Mus musculus Solute carrier family 23 member 1 (Slc23a1) [Q9Z2J0]

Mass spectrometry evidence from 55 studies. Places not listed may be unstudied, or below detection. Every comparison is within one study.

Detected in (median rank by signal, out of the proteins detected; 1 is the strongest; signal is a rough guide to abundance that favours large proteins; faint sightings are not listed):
urine | no. 210 of 1300 (2 studies, 160 to 260)
kidney | no. 730 of 5100 (26 studies, middle half 480 to 1200)
fetal liver HSPCs | no. 1100 of 3800 (1 study)
muscle | no. 1300 of 3500 (1 study)
kidney tubules | no. 2000 of 6100 (2 studies, 1800 to 2300)
glomerulus | no. 1900 of 4100 (2 studies, 1700 to 2200)
liver | no. 3800 of 7000 (19 studies, middle half 3300 to 4700)
hepatocytes | no. 4700 of 7100 (2 studies, 4200 to 5200)
glomeruli | no. 6500 of 9700 (1 study)

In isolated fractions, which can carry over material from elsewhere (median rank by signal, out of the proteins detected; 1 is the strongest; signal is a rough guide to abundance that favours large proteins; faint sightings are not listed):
kidney, integral membranes | no. 210 of 1700 (1 study)
kidney tubular epithelial cells, mitochondria | no. 300 of 1400 (1 study)
kidney, extracted fraction | no. 450 of 2300 (1 study)

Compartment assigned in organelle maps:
plasma membrane | liver

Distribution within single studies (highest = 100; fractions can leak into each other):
kidney 100, liver 17, brain 9
kidney 100
kidney 100, liver 17, brain 11

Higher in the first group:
kidney of C57BL/6J mice | 4 weeks vs 1 week of age | 4.6-fold (n=10)
liver of C57BL/6J mice | 4 weeks vs 1 week of age | 2.3-fold (n=10)

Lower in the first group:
kidney of adult mice | unilateral ureteral obstruction vs sham operation | 9.4-fold (n=5)
kidney of adult male C57BL/6 mice | sepsis-associated acute kidney injury vs sepsis without kidney injury, both 24 h after LPS | 1.6-fold (n=6)
kidney of male mice | ischemia-reperfusion injury vs sham, both on methionine-deprived diet | 1.5-fold (n=3)
kidney of mice with hepatocyte-specific Uox deletion and control mice | liver-specific Uox knockout vs control | 2.3-fold (n=6)
livers of adult female mice after 24 h fasting | hepatocyte Tsc1 knockout with RagA GTP vs wild type | 1.6-fold (n=4)
liver of mice | liver-specific Lonp1 knockout vs wild type | 1.8-fold (n=3)

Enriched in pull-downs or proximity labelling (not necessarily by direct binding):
streptavidin pull-downs of mitochondrial proximity-labeled proteins from dissociated kidney cells of healthy C57BL/6 mice | photocatalyst CAT-S labeling vs no-catalyst control | 2-fold (n=3)

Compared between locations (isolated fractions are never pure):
Mus musculus | kidney vs brain | 12-fold higher (n=2)
Mus musculus | kidney vs brain | 9.1-fold higher (n=2)
Mus musculus | liver vs brain | 2-fold higher (n=2)
Mus musculus | liver vs brain | 1.6-fold higher (n=2)
Mus musculus | lung vs kidney | quantified only in kidney (n=3)